# Macaca fascicularis ANXA2, Annexin

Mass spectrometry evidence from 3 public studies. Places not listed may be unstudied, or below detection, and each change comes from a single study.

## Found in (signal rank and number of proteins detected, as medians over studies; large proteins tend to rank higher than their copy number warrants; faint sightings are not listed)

spinal cord [#69 of 5200 (1 study)]
cerebral cortex [#890 of 5300 (1 study)]
sperm [#560 of 1500 (1 study)]

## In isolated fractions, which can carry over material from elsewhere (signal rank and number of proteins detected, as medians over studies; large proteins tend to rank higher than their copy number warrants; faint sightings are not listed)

cerebral cortex, synaptosomes [#2200 of 7900 (1 study)]